Human cytomegalovirus UL22A (Glycoprotein UL22A)

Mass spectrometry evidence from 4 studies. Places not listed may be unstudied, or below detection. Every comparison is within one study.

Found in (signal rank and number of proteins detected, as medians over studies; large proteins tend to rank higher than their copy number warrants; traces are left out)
- HFFF-TERT fibroblasts (Homo sapiens with Human betaherpesvirus 5): #1600 of 7800 (1 study)
- fibroblasts (Homo sapiens with human cytomegalovirus): #2300 of 6600 (1 study)
- HFFF2 cells (Homo sapiens with Human betaherpesvirus 5): #4100 of 6800 (1 study)

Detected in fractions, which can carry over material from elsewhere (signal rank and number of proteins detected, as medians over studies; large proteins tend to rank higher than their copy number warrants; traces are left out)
- virions (Human betaherpesvirus 5 with Homo sapiens): #770 of 2800 (1 study)